# Nfatc3 (Nuclear factor of activated T-cells, cytoplasmic 3), Mus musculus [P97305]

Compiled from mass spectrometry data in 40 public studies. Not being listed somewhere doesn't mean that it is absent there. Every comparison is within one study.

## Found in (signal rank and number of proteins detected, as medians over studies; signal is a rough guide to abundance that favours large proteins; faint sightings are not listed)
marginal zone B cells; #1500 of 4900 (1 study)
splenic marginal zone B cells; #1500 of 4900 (1 study)
natural killer cells; #1800 of 4600 (1 study)
γδT17 cells; #3000 of 6100 (1 study)
B cells; #3200 of 6800 (2 studies, 2800 to 3600)
thymus; #3800 of 7800 (3 studies, 1700 to 5200)
T cells; #3800 of 7400 (1 study)
peritoneal mast cells; #3100 of 4700 (1 study)
ML-1 cells; #3800 of 7000 (1 study)
spleen B cells; #3600 of 5900 (2 studies, 3500 to 3600)
cytotoxic T cells; #3900 of 6600 (1 study)
CD8+ T cells; #4200 of 6900 (6 studies, 4000 to 4800)
round spermatids; #4400 of 7000 (1 study)
CD4+ T cells; #4400 of 7100 (5 studies, 3400 to 4800)
mast cells; #4400 of 6600 (1 study)
blood myeloid cells; #4200 of 6000 (1 study)
spleen; #5000 of 8300 (3 studies, 3500 to 5200)
Th2 cells; #4800 of 7100 (1 study)
blood progenitor cells; #5200 of 8300 (1 study)
visceral adipose tissue; #6100 of 8700 (1 study)

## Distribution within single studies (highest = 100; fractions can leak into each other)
thymus 100, spleen 15

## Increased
decellularized extracellular matrix of colon from mice; DSS colitis day 80 vs healthy: 2.7x (n=5)
sorted male germ cells from mouse testis; early diplotene vs late pachytene spermatocytes: 3.7x (n=3)
spleen of C57BL/6J mice; 4 weeks vs 1 week of age: 1.5x (n=10)

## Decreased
primary B cells from mouse lymph nodes; activated vs naive: 1.9x (n=3)
primary CD4+ T cells from mice transduced with an empty vector; CD3/CD28 activation for 24 h vs non-stimulated, empty vector: 1.9x (n=4)
primary CD4+ T cells from mice transduced with an empty vector; CD3/CD28 activation for 48 h vs non-stimulated, empty vector: 1.9x (n=4)
CD8+ T cells from wild-type mice; CD3/CD28 stimulation for 48 h vs not stimulated, Foxk1 knockout: 2x (n=4)
Lin-negative leukemia stem cells sorted from spleens of leukemic mice; Slc6a6 (TauT) knockout vs wild type: 1.9x (n=5)
quiescent primary lung fibroblasts from mice, grown to confluence in culture; 32 °C vs 37 °C, both in 350 mOsm/l medium: 1.4x (n=2)

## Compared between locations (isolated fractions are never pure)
Mus musculus; thymus vs spleen: 6x higher (n=3)

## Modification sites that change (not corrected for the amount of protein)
S265 and/or S269 phosphorylation (P97305): mouse Ba/F3 pro-B cells expressing JAK2; JAK2 V617F vs wild-type JAK2, both untreated: 2.4x lower (n=4)
S265 and/or S269 phosphorylation (P97305): mouse Ba/F3 pro-B cells expressing JAK2; ruxolitinib and EPO vs EPO alone, wild-type JAK2: 1.8x lower (n=4)
S344 phosphorylation (P97305): 3T3-L1 adipocytes differentiated in culture from fibroblasts; BCNU and auranofin (2 h) vs untreated, both stimulated with insulin: 1.7x higher (n=4)
S344 phosphorylation (P97305): 3T3-L1 adipocytes differentiated in culture from fibroblasts; insulin stimulation vs no insulin, both untreated: 3.3x higher (n=4)
S344 phosphorylation (P97305): mouse Ba/F3 pro-B cells expressing JAK2; EPO vs untreated, wild-type JAK2: 3.8x higher (n=4)
S344 phosphorylation (P97305): mouse Ba/F3 pro-B cells expressing JAK2; ruxolitinib and EPO vs EPO alone, wild-type JAK2: quantified only in WT EPO (n=4)
S344 phosphorylation (P97305): mouse embryonic stem cells (E14TG2a) differentiated towards epiblast-like cells; 5 min of epiblast-like cell induction vs untreated: 7.7x higher (n=4)
S344 phosphorylation (P97305): mouse embryonic stem cells (E14TG2a) differentiated towards epiblast-like cells; 30 min of epiblast-like cell induction vs untreated: 9.6x higher (n=4)
S344 phosphorylation (P97305): mouse embryonic stem cells (E14TG2a) differentiated towards epiblast-like cells; 1 h of epiblast-like cell induction vs untreated: 5.7x higher (n=4)
S366 phosphorylation (P97305): mouse Ba/F3 pro-B cells expressing JAK2 V617F; Ybx1 shRNA knockdown vs non-targeting shRNA: 1.7x lower (n=4)
S366 phosphorylation (P97305): ULK1/ULK2 double knockout mouse embryonic fibroblasts; HBSS starvation (1 h) vs fed DMEM, in ULK1-re-expressing cells: 1.7x lower (n=5)
T343 phosphorylation (P97305): mouse 3T3-L1 adipocytes differentiated in culture; insulin (100 nM, 10 min) vs no insulin, in control cells: 3.9x higher (n=6)
T343 phosphorylation (P97305): mouse 3T3-L1 adipocytes differentiated in culture; insulin (100 nM, 10 min) vs no insulin, in dexamethasone-treated cells: 3.2x higher (n=4)
T343 phosphorylation (P97305): mouse 3T3-L1 adipocytes differentiated in culture; insulin (100 nM, 10 min) vs no insulin, in TNF-treated cells: 2.3x higher (n=4)
T343 phosphorylation (P97305): mouse 3T3-L1 adipocytes differentiated in culture; insulin (100 nM, 10 min) vs no insulin, in MPQ-treated cells: 3.6x higher (n=4); this study has 4 more such comparisons